Saccharomyces cerevisiae RAX2 (Bud site selection protein RAX2) [Q12465]

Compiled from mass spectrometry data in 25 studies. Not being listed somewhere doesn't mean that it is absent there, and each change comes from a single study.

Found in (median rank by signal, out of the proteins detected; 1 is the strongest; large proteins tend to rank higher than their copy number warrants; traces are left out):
- cultured cells; no. 2100 of 4000 (21 studies, middle half 1800 to 2400)

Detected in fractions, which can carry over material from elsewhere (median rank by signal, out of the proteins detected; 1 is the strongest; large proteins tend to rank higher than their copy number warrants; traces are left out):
- cultured cells, vacuolar membrane; no. 520 of 2600 (1 study)
- cultured cells, mitochondria; no. 790 of 2800 (1 study)

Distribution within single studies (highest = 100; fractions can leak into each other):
- fractions of cultured cells: 100 kDa filter retentate 100, 50 kDa filter retentate 47

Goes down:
- 37 °C vs 23 °C in wild type [mitochondria isolated from Saccharomyces cerevisiae YPH499 cells]: 1.6x (n=4)

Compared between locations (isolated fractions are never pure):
- Elo3-isolated ER membranes vs whole cell lysate [Saccharomyces cerevisiae cells expressing Elo3 bait grown in SCD complete medium]: 8.3x higher (n=3)
- Rtn1-isolated ER membranes vs whole cell lysate [Saccharomyces cerevisiae cells expressing Rtn1 bait grown in SCD complete medium]: 7.6x higher (n=3)